Title: Gallus gallus SVIP Uncharacterized protein [F1NAF8]

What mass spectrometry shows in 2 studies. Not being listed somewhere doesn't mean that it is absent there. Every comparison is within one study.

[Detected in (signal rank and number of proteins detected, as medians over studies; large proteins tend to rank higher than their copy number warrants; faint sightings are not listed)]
- brain [no. 1900 of 6300 (1 study)]

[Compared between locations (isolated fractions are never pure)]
- migrasomes (collagen) vs cell body [Gallus gallus embryo cells]: 3-fold higher (n=3)
- migrasomes (trypsin) vs cell body [Gallus gallus embryo cells]: 2.3-fold higher (n=2)